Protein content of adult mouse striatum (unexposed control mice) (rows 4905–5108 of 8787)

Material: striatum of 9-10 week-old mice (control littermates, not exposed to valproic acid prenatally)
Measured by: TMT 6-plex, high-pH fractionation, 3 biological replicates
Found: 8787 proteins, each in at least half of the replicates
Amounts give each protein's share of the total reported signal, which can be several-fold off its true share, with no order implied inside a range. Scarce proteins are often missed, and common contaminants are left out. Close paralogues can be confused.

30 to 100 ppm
Aar2
Abhd3
Acox3
Adcy8
Agbl4
Akt1
Anks1a
Aprt
Arhgef4
Arl6ip1
Asah2
Atp1a4
Atp6v1g1
Bag3
Bccip
Bloc1s1
Bnip3l
Borcs6
Brd2
Bri3bp
Brinp2
Btf3l4
Ccnt2
Cd151
Cd38
Cdc34
Cdc42ep1
Cdh6
Cdh9
Cdk5r2
Cdkn1b
Celf3
Cep41
Cerk
Cope
Cops8
Cpeb2
Crppa
Csdc2
Ctbp2
Ctsa
Cwc15
Dact3
Dpf2
Dusp15
Eeig1
Ehd2
Elmod2
Elp5
Emc4
Enpp1
Enpp5
Esam
Faah
Faim
Fam76b
Farp2
Fbxl2
Fbxo38
Fbxo42
Fermt3
Fkbpl
Fpgt
Galns
Galnt16
Galt
Ggt5
Glyctk
Grk5
Gstm4
Gstt1
Gtf2f1
Gtf3c5
Gyg1
Helz
Hexa
Hmgb3
Hsd11b1
Inpp5e
Ints10
Ints6
Ipo8
Itfg2
Jpt1
Kdm5a
Khdrbs3
Klhl11
Klhl26
Kmt2a
Kri1
Lias
Lrfn4
Lrrn1
Lsm7
Lyn
Map3k12
Mapk8ip2
Mbd3
Med1
Med16
Megf10
Men1
Mocs1
Mrpl13
Mrpl17
Mrpl28
Mrpl4
Mrpl47
Mrps21
Mvd
Mvk
Myof
Nek4
Nek7
Nell1
Nfkb1
Nop16
Nphp4
Nprl3
Nudt12
Nyap1
Osgep
P4ha1
Pak1ip1
Pgm5
Phlpp2
Pih1d1
Pip4p1
Pkia
Plbd2
Plppr1
Polr2m
Ppil4
Ppp4c
Ppwd1
Prdx4
Prkab2
Prr12
Psme3
Ptprm
Pus7
Q8K039, Uncharacterized protein KIAA1143 homolog
Rab28
Ralgapa2
Rap2c
Rpap1
Rpgrip1l
Rpusd2
S100b
Sec23b
Selenow
Serinc3
Setd1a
Sfswap
Sfxn4
Sin3b
Slc10a4
Slc25a31
Slc5a3
Slco1c1
Spag7
Spata13
Sqstm1
Srbd1
Ston2
Surf6
Sytl2
Tbc1d8b
Tbc1d9
Thoc3
Tinagl1
Tmed4
Tmem106b
Tmem163
Tmem186
Tmem245
Tmem259
Tmem68
Tmem9b
Tomm22
Tp53bp2
Tpd52l1
Tph2
Trim23
Trim36
Trub1
Tspyl4
Ttll1
Tubb2b
Tubgcp4
Tubgcp5
Ubap2
Ube2d3
Ubxn7
Upp1
Wdr43
Wdr6
Xkr4
Xrcc6
Yrdc
Yy1
Zc3hc1
Zfyve27
Zmynd11